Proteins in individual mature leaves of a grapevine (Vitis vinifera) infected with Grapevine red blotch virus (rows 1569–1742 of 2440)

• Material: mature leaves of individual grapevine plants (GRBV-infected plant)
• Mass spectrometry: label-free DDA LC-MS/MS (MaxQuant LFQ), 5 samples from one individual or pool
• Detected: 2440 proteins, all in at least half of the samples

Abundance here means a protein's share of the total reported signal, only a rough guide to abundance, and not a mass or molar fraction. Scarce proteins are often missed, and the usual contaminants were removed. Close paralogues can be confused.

RanBD1 domain-containing protein (VIT_08s0217g00030) [D7SRG8]: 16 ppm; Uncharacterized protein (VIT_03s0038g04350) [D7U4M5]: 16 ppm; D-ribulose kinase (VIT_03s0038g00380) [F6I198]: 16 ppm; S-adenosylmethionine synthase 4 (METK4) [A7PRJ6]: 16 ppm; Uroporphyrinogen decarboxylase (VITISV_026490) [A5AYA5]: 16 ppm, found in 3 of 5; Xylulose kinase (VIT_18s0001g08260) [E0CNV3]: 16 ppm; Glycosyltransferase N-terminal domain-containing protein (VIT_17s0000g07070) [D7SI32]: 15 ppm, found in 4 of 5; Rhodanese-like/PpiC domain-containing protein 12, chloroplastic (VIT_06s0009g03170) [D7T176]: 15 ppm; Light-regulated protein (VIT_01s0244g00170) [D7TYU4]: 15 ppm; L-ascorbate oxidase-like (VIT_18s0001g00470) [E0CQT6]: 15 ppm, found in 4 of 5; ABC transporter F family member 5 (VIT_07s0031g01640) [F6H4A9]: 15 ppm, found in 4 of 5; Ubiquinol-cytochrome c reductase complex 6.7 kDa protein (VIT_13s0067g03160) [F6HC31]: 15 ppm; Uncharacterized protein (VIT_00s1569g00010) [F6GZH5]: 15 ppm; non-specific serine/threonine protein kinase (VITISV_028784) [A5B8U6]: 15 ppm; Mitogen-activated protein kinase (VIT_06s0004g03540) [F6GTW7]: 15 ppm; Dihydrolipoamide acetyltransferase component of pyruvate dehydrogenase complex (VIT_13s0074g00150) [F6I5U2]: 15 ppm; Ubiquinone biosynthesis protein (VIT_11s0016g00760) [F6HGN5]: 15 ppm.
non-specific serine/threonine protein kinase (VIT_12s0035g02090) [F6HJY5]: 15 ppm; Glutamate--tRNA ligase, chloroplastic/mitochondrial (VIT_03s0038g04080) [D7U4Q0]: 15 ppm; Phosphatidylinositol 3,4,5-trisphosphate 3-phosphatase and protein-tyrosine-phosphatase PTEN2A (VIT_03s0180g00020) [F6I5Z2]: 15 ppm; Protein MEMO1 (VIT_04s0008g06320) [D7SV17]: 15 ppm, found in 4 of 5; Nop domain-containing protein (VITISV_038844) [A5ARV8]: 15 ppm; Sucrose-phosphatase (VIT_08s0032g00840) [A5BUI1]: 15 ppm; Peroxidase 5 (GSVIVT00037159001) [A7QEU4]: 15 ppm, found in 4 of 5; Hexosyltransferase (VIT_18s0001g10580) [E0CP69]: 15 ppm, found in 3 of 5; 30S ribosomal protein S21, chloroplastic (VIT_14s0068g02160) [F6H3Y8]: 15 ppm; ADF-H domain-containing protein (VIT_13s0019g00550) [F6HN87]: 15 ppm; phosphopyruvate hydratase (VIT_17s0000g04540) [F6GTG3]: 15 ppm; L-idonate 5-dehydrogenase (VIT_16s0100g00290) [Q1PSI9]: 15 ppm; E1 ubiquitin-activating enzyme (VIT_08s0058g00320) [F6GXU4]: 15 ppm; C2 domain-containing protein (VITISV_031706) [A5CAU2]: 15 ppm; Carboxypeptidase (VIT_01s0011g02000) [D7T9I3]: 15 ppm; Uncharacterized protein (VIT_07s0104g00480) [D7TPB4]: 15 ppm; PCI domain-containing protein (VIT_07s0031g01970) [F6H4C4]: 15 ppm.
HIT domain-containing protein (VITISV_007511) [A5BLX0]: 15 ppm; C3H1-type domain-containing protein (VIT_13s0156g00320) [A5AP98]: 15 ppm, found in 4 of 5; Hexosyltransferase (GolS4) [F6HHV4]: 15 ppm; 60S ribosomal protein L18a (VIT_10s0003g03130) [A5AZG2]: 15 ppm; Transmembrane protein (VITISV_039944) [A5C5N2]: 15 ppm; Dolichyl-diphosphooligosaccharide--protein glycosyltransferase subunit 3B (VIT_10s0116g00550) [A5B513]: 15 ppm; ABC transporter B family member 25, mitochondrial (VIT_06s0004g08350) [F6GU68]: 15 ppm, found in 4 of 5; PB1 domain-containing protein (VIT_03s0097g00600) [F6HW60]: 15 ppm; Leucine-rich repeat extensin-like protein 3 (VIT_03s0063g00010) [F6HQ84]: 15 ppm, found in 4 of 5; isoamylase (VIT_18s0001g06520) [E0CRQ1]: 15 ppm; Proliferating cell nuclear antigen (VIT_06s0004g05920) [A5B6U5]: 15 ppm; dolichyl-diphosphooligosaccharide--protein glycotransferase (ltm1) [D7TBI1]: 15 ppm, found in 3 of 5; ACT domain-containing protein ACR (VIT_13s0147g00220) [F6GYX7]: 15 ppm; ABC-type xenobiotic transporter (VITISV_039839) [A5AIG7]: 15 ppm; Transcription factor CBF/NF-Y/archaeal histone domain-containing protein (VITISV_039730) [A5C8J3]: 15 ppm; transketolase (VIT_15s0048g00370) [F6I397]: 15 ppm; Nucleosome assembly protein 12 (VIT_11s0016g02050) [D7TB63]: 15 ppm, found in 4 of 5.
FAS1 domain-containing protein (VIT_12s0057g01020) [F6HHQ0]: 15 ppm; Fe-S metabolism associated domain-containing protein (VIT_19s0015g01690) [F6I4W6]: 15 ppm; phosphoenolpyruvate carboxylase (VIT_01s0011g02740) [F6HFQ3]: 15 ppm; DnaJ protein ERDJ3B (VIT_07s0005g01220) [A5BIW0]: 15 ppm; Uncharacterized protein (VIT_04s0023g00720) [F6GX17]: 15 ppm, found in 3 of 5; PDZ domain-containing protein (VIT_14s0108g00580) [F6H5S5]: 15 ppm, found in 4 of 5; Uncharacterized protein (VIT_08s0007g05220) [D7TIP6]: 14 ppm, found in 4 of 5; Non-specific lipid-transfer protein (VIT_08s0058g01230) [F6GXX3]: 14 ppm; Serine/threonine-protein phosphatase 6 regulatory subunit 2 (VIT_10s0003g04630) [D7TKH5]: 14 ppm; Malic enzyme (VIT_04s0008g00180) [F6H359]: 14 ppm, found in 4 of 5; KH type-2 domain-containing protein (VIT_11s0016g01380) [D7TCH5]: 14 ppm; Transmembrane protein 120-like (VIT_02s0025g03210) [D7TVW8]: 14 ppm; Pre-mRNA-processing factor 19 (VIT_05s0049g01840) [D7SZN5]: 14 ppm; UDP-glycosyltransferases domain-containing protein (VITISV_017571) [A5BE79]: 14 ppm, found in 3 of 5; 5-oxoprolinase (VIT_08s0007g00060) [F6HLE2]: 14 ppm; Ketoreductase domain-containing protein (VIT_08s0007g07520) [F6HLA8]: 14 ppm, found in 3 of 5; CTLH domain-containing protein (VIT_14s0060g01680) [D7U9Y9]: 14 ppm.
Calmodulin-binding protein 60 B (VIT_11s0052g01380) [D7SQ62]: 14 ppm; Phytocyanin domain-containing protein (VIT_05s0020g03130) [D7T6V4]: 14 ppm; Serine-threonine kinase receptor-associated protein (VIT_11s0016g04710) [D7TBW1]: 14 ppm; eRF1/Pelota-like N-terminal domain-containing protein (VIT_18s0041g00730) [F6I3Y5]: 14 ppm; threonine--tRNA ligase (VIT_19s0015g00470) [D7UAH0]: 14 ppm, found in 4 of 5; CSC1-like protein ERD4 (VIT_10s0003g04180) [F6HLU8]: 14 ppm; G3BP-like protein (VIT_17s0000g05240) [D7SIK4]: 14 ppm; Urease accessory protein G (VITISV_030019) [A5BGW5]: 14 ppm; MPN domain-containing protein (VITISV_019851) [A5C8P3]: 14 ppm, found in 4 of 5; Polyol transporter 1 (PMT5) [E3VWW4]: 14 ppm; Annexin (VIT_18s0001g05530) [A5BTZ8]: 14 ppm; Calmodulin (VIT_08s0040g00470) [A5B473]: 14 ppm; Rieske domain-containing protein (VIT_06s0004g00610) [F6GUK7]: 14 ppm, found in 4 of 5; Methylcrotonoyl-CoA carboxylase subunit alpha, mitochondrial (VIT_07s0151g00460) [D7TE06]: 14 ppm; Pathogenesis-related protein 10.3 (PR10.3) [B7SL50]: 14 ppm; Large ribosomal subunit protein uL23 N-terminal domain-containing protein (VIT_08s0040g02630) [F6HQY1]: 14 ppm; Beta-adaptin-like protein (VIT_02s0025g00100) [D7TV41]: 14 ppm.
Kinesin-like protein KIN-14J (VIT_02s0025g03480) [F6HUC5]: 14 ppm, found in 4 of 5; NAD-dependent epimerase/dehydratase domain-containing protein (VIT_06s0004g02370) [F6GU35]: 14 ppm, found in 4 of 5; YdbS-like PH domain-containing protein (VIT_01s0026g01930) [F6HPE4]: 14 ppm, found in 4 of 5; RING-type domain-containing protein (VIT_13s0047g00170) [F6HIW7]: 14 ppm; BED-type domain-containing protein (VIT_11s0016g05750) [F6HHA9]: 14 ppm, found in 4 of 5; Rubredoxin-like domain-containing protein (VITISV_016717) [A5B456]: 14 ppm; Agmatine deiminase (VIT_17s0000g04660) [D7SIR1]: 14 ppm, found in 4 of 5; Flavonoid 3'-monooxygenase (VIT_09s0002g01090) [F6HXV7]: 14 ppm, found in 4 of 5; Cytochrome P450 97B2, chloroplastic (VIT_03s0017g01930) [D7TUE2]: 14 ppm; SKP1-like protein (VITISV_040452) [A5BBC4]: 14 ppm; Importin subunit alpha (VIT_07s0005g01100) [A5ARC5]: 14 ppm; (S)-2-hydroxy-acid oxidase (VIT_09s0002g00810) [D7TZN7]: 14 ppm, found in 4 of 5; GTP-binding protein YPTM2 (VIT_00s1372g00020) [D7SZ58]: 14 ppm, found in 4 of 5; Ribosomal protein L19 (VIT_05s0077g01840) [D7SYA1]: 14 ppm, found in 4 of 5; poly(A)-specific ribonuclease (VIT_08s0007g07020) [D7TIA0]: 14 ppm; Uncharacterized protein (VIT_08s0056g00500) [F6HMT2]: 14 ppm, found in 4 of 5; HECT-type E3 ubiquitin transferase (VIT_03s0038g02340) [F6I105]: 14 ppm.
DUF7733 domain-containing protein (VIT_16s0050g00710) [F6H6L2]: 14 ppm; Glutamine-dependent NAD(+) synthetase (VIT_02s0025g02150) [D7TVM2]: 14 ppm; Homogentisate solanesyltransferase, chloroplastic (VIT_08s0007g07200) [D7TI83]: 14 ppm; Aldose 1-epimerase (VIT_14s0108g00270) [F6H5Q1]: 14 ppm; 60S ribosomal protein L27a-3 (VIT_14s0066g00560) [A5C234]: 14 ppm; 2-hydroxyacyl-CoA lyase (Oxc) [F6HSN5]: 14 ppm; DUF538 domain-containing protein (VIT_14s0060g00900) [F6I4U2]: 14 ppm, found in 3 of 5; UDP-N-acetylmuramoyl-L-alanyl-D-glutamate--2,6-diaminopimelate ligase MurE homolog, chloroplastic (VIT_02s0025g03410) [F6HUC1]: 13 ppm, found in 3 of 5; Uncharacterized protein (VIT_19s0093g00310) [F6HR78]: 13 ppm; Mitochondrial Rho GTPase (VIT_14s0128g00400) [D7U1Z9]: 13 ppm; Rubisco accumulation factor 1.2, chloroplastic (VIT_14s0081g00710) [F6HVH7]: 13 ppm; Transcription factor Pur-alpha 1 (VIT_06s0004g00040) [F6GUS0]: 13 ppm; Uncharacterized protein (VIT_04s0008g02720) [D7SU41]: 13 ppm; ADP-ribosylation factor (VIT_01s0127g00440) [F6HHV7]: 13 ppm; RNA helicase (VIT_08s0007g04400) [F6HKF1]: 13 ppm; Eukaryotic translation initiation factor 3 subunit G (VIT_06s0004g05480) [F6GUX9]: 13 ppm; hydroxyacylglutathione hydrolase (VIT_13s0067g00180) [D7T4T3]: 13 ppm.
non-specific serine/threonine protein kinase (VIT_07s0151g00500) [D7TE05]: 13 ppm; Uncharacterized protein (VIT_18s0001g00090) [F6H0B1]: 13 ppm; Membrane-associated 30 kDa protein, chloroplastic (VIT_04s0023g00780) [D7SPM8]: 13 ppm, found in 4 of 5; AAA+ ATPase domain-containing protein (VIT_04s0008g01170) [F6H3N2]: 13 ppm; Actin-related protein 4 (VIT_17s0000g04010) [D7SIW5]: 13 ppm; Protein transport protein Sec24-like (VIT_19s0014g01900) [F6H1Z6]: 13 ppm, found in 4 of 5; Cysteine proteinase inhibitor (VIT_18s0041g00390) [A5AV92]: 13 ppm; Outer envelope pore protein 16-3, chloroplastic/mitochondrial (VIT_08s0007g06230) [F6HLK8]: 13 ppm; magnesium chelatase (VIT_08s0007g08540) [F6HKY8]: 13 ppm; phenylalanine--tRNA ligase (VIT_17s0000g04630) [D7SIR4]: 13 ppm; Strictosidine synthase conserved region domain-containing protein (VIT_08s0007g05370) [F6HK98]: 13 ppm; Protein OSB2, chloroplastic (VIT_07s0141g00260) [D7SQJ9]: 13 ppm; Sulfite oxidase (VIT_14s0068g02110) [A5BE40]: 13 ppm; UBA domain-containing protein (VITISV_014852) [A5AYA9]: 13 ppm; Chitin-binding type-1 domain-containing protein (VIT_04s0008g00140) [F6GZC5]: 13 ppm; Uncharacterized protein (VIT_09s0018g01180) [D7T3Z8]: 13 ppm; V-type proton ATPase subunit E (VIT_02s0025g01000) [D7TVB7]: 13 ppm.
Peptidase A1 domain-containing protein (VITISV_043237) [A5AZU5]: 13 ppm; 60S ribosomal protein L22-2 (VIT_07s0005g00560) [D7U2A1]: 13 ppm; Vesicle-associated membrane protein 726 (VIT_07s0005g05790) [D7U3G1]: 13 ppm, found in 4 of 5; Metallo-beta-lactamase domain-containing protein (VIT_01s0011g03120) [D7T986]: 13 ppm, found in 4 of 5; L-ascorbate oxidase (VIT_06s0009g01320) [F6HA36]: 13 ppm; ACB domain-containing protein (VIT_14s0060g02410) [D7U9T2]: 13 ppm; Succinate dehydrogenase subunit 3 (sdh3) [B6VJT4]: 13 ppm; RNA helicase (VIT_09s0002g02100) [F6HY13]: 13 ppm; UBC core domain-containing protein (VIT_12s0028g02220) [F6H4Z9]: 13 ppm; Protein kinase domain-containing protein (VIT_08s0058g00540) [F6GXT3]: 13 ppm, found in 3 of 5; Selenoprotein O (VIT_06s0004g01360) [F6GUD9]: 13 ppm; Small ubiquitin-related modifier (VIT_00s0186g00020) [A5C9H9]: 13 ppm, found in 4 of 5; Reverse transcriptase domain-containing protein (VITISV_029782) [A5BA79]: 13 ppm; 3-oxo-5-alpha-steroid 4-dehydrogenase C-terminal domain-containing protein (VIT_13s0019g01260) [A5BAZ7]: 13 ppm, found in 4 of 5; Uncharacterized protein (VIT_01s0010g00920) [F6HGG3]: 13 ppm; Tudor domain-containing protein (VIT_04s0008g05800) [D7SUX3]: 13 ppm, found in 4 of 5; Actin-1 (VIT_13s0019g01240) [A5BXV1]: 13 ppm.
transaldolase (VIT_02s0154g00100) [D7TN13]: 13 ppm; N-acetyl-D-glucosamine kinase (VIT_10s0003g04970) [D7TKK1]: 13 ppm, found in 3 of 5; CpSecY (VIT_11s0065g00940) [F6H9M6]: 13 ppm; Photosynthetic NDH subunit of subcomplex B 4, chloroplastic (VIT_00s1547g00010) [D6CH18]: 13 ppm, found in 4 of 5; tRNA-binding domain-containing protein (VIT_13s0067g03060) [D7T4B9]: 13 ppm, found in 4 of 5; protein-synthesizing GTPase (VIT_10s0042g01220) [A5AKA8]: 13 ppm; Acetate/butyrate--CoA ligase AAE7, peroxisomal (VIT_05s0077g01270) [F6H739]: 13 ppm; Insulin-degrading enzyme-like 1, peroxisomal (VIT_08s0007g08490) [D7THW7]: 13 ppm; Methyltransferase type 11 domain-containing protein (VIT_18s0001g13920) [F6H070]: 13 ppm, found in 4 of 5; 60S ribosomal protein L13 (VITISV_018882) [A5CB91]: 13 ppm; Tryptophan synthase (VIT_19s0177g00310) [F6H9B6]: 13 ppm; Glutamyl-tRNA(Gln) amidotransferase subunit B, chloroplastic/mitochondrial (GATB) [F6H8T8]: 13 ppm; Isocitrate dehydrogenase (VIT_19s0085g01150) [D7T0Z7]: 13 ppm, found in 4 of 5; Histone-binding protein RBBP4-like N-terminal domain-containing protein (VIT_09s0002g02150) [D7U001]: 13 ppm, found in 4 of 5; 6,7-dimethyl-8-ribityllumazine synthase (VIT_05s0094g01490) [D7T2N4]: 13 ppm, found in 4 of 5; Lipoxygenase (VIT_06s0004g01480) [F6GUA6]: 13 ppm; dynamin GTPase (VIT_12s0035g01740) [D7TGM4]: 13 ppm.
Aconitase/3-isopropylmalate dehydratase large subunit alpha/beta/alpha domain-containing protein (VIT_08s0056g01640) [F6HMP3]: 13 ppm; Serine aminopeptidase S33 domain-containing protein (VIT_11s0016g02080) [D7TB66]: 13 ppm; NADH dehydrogenase [ubiquinone] 1 alpha subcomplex subunit 12 (VIT_16s0039g02180) [D7T7R0]: 13 ppm; Thylakoid membrane protein slr0575 (VIT_14s0083g00070) [D7SMQ6]: 13 ppm.